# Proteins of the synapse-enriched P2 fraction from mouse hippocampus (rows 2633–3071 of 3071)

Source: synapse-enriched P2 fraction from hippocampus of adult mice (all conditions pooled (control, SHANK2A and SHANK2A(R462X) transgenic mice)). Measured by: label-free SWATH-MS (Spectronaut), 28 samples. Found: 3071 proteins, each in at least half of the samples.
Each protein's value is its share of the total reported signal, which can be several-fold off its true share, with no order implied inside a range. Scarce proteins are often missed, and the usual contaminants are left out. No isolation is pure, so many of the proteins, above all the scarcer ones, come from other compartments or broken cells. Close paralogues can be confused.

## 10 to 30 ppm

- Abca2
- Abcc8
- Abhd11
- Abhd4
- Ablim3
- Abracl
- Acsl4
- Acy1
- Adam10
- Adck5
- Adcy3
- Adss2
- Agfg2
- Akap10
- Ampd3
- Ankrd29
- Ano10
- Anxa4
- Ap3m1
- Apba1
- Apex1
- Arf5
- Arfgef1
- Arfgef3
- Arhgap23
- Arhgap35
- Arhgdib
- Arhgef11
- Arhgef12
- Arih1
- Armt1
- Arvcf
- Asic1
- Asns
- Atg2b
- Atp2c1
- Atp5f1d
- Atpaf2
- Atxn2l
- B4galnt1
- Bace1
- Bckdhb
- Bcr
- Bltp1
- Bltp3b
- Blvrb
- Bmpr2
- Btbd17
- Bzw2
- Cacna1c
- Cad
- Cadps2
- Camk1
- Camkk1
- Camsap2
- Camsap3
- Capn1
- Ccdc136
- Ccdc51
- Ccdc6
- Ccdc85a
- Ccdc90b
- Ccdc93
- Cdc42bpa
- Chmp1a
- Chn1
- Cldn10
- Clip1
- Clns1a
- Clpx
- Clvs2
- Cmbl
- Cnn3/Cnn2
- Cnnm2
- Cntfr
- Cntn3
- Comt
- Cops8
- Cpne3
- Crhbp
- Crtc1
- Csmd2
- Cystm1
- Cyth1
- Ddhd1
- Dgkq
- Dguok
- Dip2a
- Dkk3
- Dnajb14
- Dnajc10
- Dner
- Dpp7
- Dut
- Dync1i2
- Ecpas
- Eefsec
- Egfr
- Eif2b5
- Eif2s2
- Eif3j1/Eif3j2
- Elp1
- Eml2
- Eml4
- Eml6
- Epb41
- Epha5
- Epha7
- Eps15
- Evl
- Exoc6b
- F8a1
- Fam234b
- Fbh1
- Fdxr
- Ferry3
- Flad1
- Flii
- Fmn2
- Fmnl1
- Fmnl2
- Fnta
- Folh1
- Fxn
- Fxr2
- Gak
- Galk1
- Galnt17
- Gba1
- Gba2
- Gbe1
- Ggps1
- Gid8
- Gipc1
- Gjc3
- Gmpr2
- Golga3
- Golga7
- Gpaa1
- Gpcpd1
- Gpsm1
- Gpt
- Grik2
- Grk6
- Gys1
- Hars2
- Heatr5b
- Hectd4
- Hip1
- Hmgcs1
- Hook3
- Hscb
- Hsdl2
- Hspbp1
- Htra1
- Huwe1
- Igbp1
- Igsf21
- Il1rapl1
- Ilk
- Ipo4
- Ipo9
- Isca1
- Isca2
- Katnb1
- Kcnb1/Kcnb2
- Kcnip2
- Kidins220
- Kif3a
- Kifbp
- Klhl22
- Kyat3
- Lars2
- Lcp1
- Lgi3
- Lmnb1
- Lmo7
- Lrrc8c
- Luzp1
- Lyrm7
- Man1b1
- Mark3
- Mars2
- Mast1
- Matk
- Mcf2l
- Mdga1
- Mettl26
- Mia2
- Mmaa
- Mocs3
- Mon2
- Mri1
- Mrpl11
- Mrpl14
- Mrpl2
- Mrpl23
- Mrpl24
- Mrpl40
- Mrpl58
- Mrps14
- Mrps30
- Mtmr9
- Mtres1
- Mycbp2
- Myrip
- Nacad
- Nae1
- Nars2
- Ncoa7
- Ndrg1
- Necab1
- Nedd4
- Neo1
- Nipa1
- Nlgn4l
- Noct
- Nos1ap
- Nploc4
- Nrbp1
- Nrbp2
- Nt5c3b
- Osbp
- Osbpl6
- Oscp1
- Otud6b
- P33monox
- Pacsin3
- Palmd
- Pals1
- Pars2
- Pcdh7
- Pdcd5
- Pde4a
- Pdlim5
- Pdxdc1
- Pdzd8
- Pfdn5
- Pfkfb2
- Pgbd5
- Phaf1
- Pisd
- Pitpnc1
- Pitpnm2
- Pkp2
- Plcd1
- Plpp4
- Plxna2
- Plxnb2
- Plxnd1
- Ppfia4
- Ppm1l
- Prex1
- Prex2
- Prune1
- Psmg1
- Ptk2
- Ptpn23
- Pum1
- Pvalb
- Q3UE31 Uncharacterized protein KIAA0930 homolog
- Q8C3W1 Uncharacterized protein C1orf198 homolog
- Qars1
- Rab3gap1
- Rabep1
- Rabggtb
- Ralgapb
- Ranbp9
- Rap1gap
- Rasal2
- Rasgrf1
- Rasgrf2
- Rb1cc1
- Rbsn
- Rbx1
- Rell2
- Reps1
- Ripor1
- Rnf214
- RO60
- RtcA
- Rtn4r
- Rundc3b
- Ryr3
- Sars2
- Sdc4
- Sdf4
- Serpinb1a
- Serpinb9
- Sestd1
- Setd7
- Sgsm1
- Sh3gl1
- Sh3glb1
- Sh3kbp1
- Shc3/Shc1
- Sigmar1
- Sik3
- Sirt5
- Slc13a5
- Slc25a15
- Slc25a16
- Slc25a19
- Slit1
- Snx16
- Snx25
- Snx30
- Sos1
- Srp54
- Stk11
- Stmn1
- Stx4
- Suox
- Syap1
- Sybu
- Tanc1
- Tars1
- Tars2
- Tbck
- Tbk1
- Tbrg4
- Tcp11l1
- Tecpr1
- Tfcp2
- Timm10
- Tjp1
- Tmcc1
- Tmed8
- Tmem9b
- Tmod1
- Tnfaip8l3
- Tnfrsf21
- Tnpo2
- Tpm4
- Trappc9
- Trim46
- Tsc22d1
- Tstd3
- Ttbk1/Ttbk2
- Tuba8
- Tubgcp2
- Tusc2
- Uba6
- Ubash3b
- Ube3a
- Ube3c
- Ubxn6
- Ufsp2
- Uros
- Usp10
- Usp24
- Usp7
- Usp8
- Vac14
- Vars2
- Vcpip1
- Vps29
- Vps41
- Vwa5a
- Vwa8
- Wars2
- Wasf2
- Washc4
- Wdfy3
- Wdr20
- Wdr44
- Wnk2
- Xpnpep3
- Zer1
- Zfyve1
- Zyg11b

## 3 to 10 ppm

- Abhd14b
- Akap1
- Arl6
- Armc6
- Armh3
- Aspscr1
- Atp9b
- Braf/Raf1
- Btbd8
- C1qa
- Camkk2
- Chgb
- Clec16a
- Clic6
- Cmip
- Cracd
- Cryzl2
- Ddc
- Dock10
- Ehd4
- Fnbp1
- Frmd4a
- Gdpd1
- Gdpgp1
- Hace1
- Itch
- Jakmip1
- Jakmip2
- Ksr1
- Lmna
- Lysmd2
- Man2c1
- Mark1
- Mrpl9
- Mrps31
- Mtmr6
- Nck1
- Ndufv3
- Nenf
- Nf2
- Nucb2
- Phpt1
- Pitpnb
- Pls1
- Ppm1b
- Ppp6r3
- Prrt2
- Ptprn
- Rcn1
- Rmnd5a
- Rrbp1
- Sec61a1
- Sord
- Stom
- Tacc1
- Tbc1d5
- Tbc1d9b
- Tln1
- Tmem38a
- Tnpo1
- Ube4b
- Usp15
- Vldlr
- Yme1l1

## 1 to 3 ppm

- Eml1
- Lrsam1
- Sema4d
- Slc7a5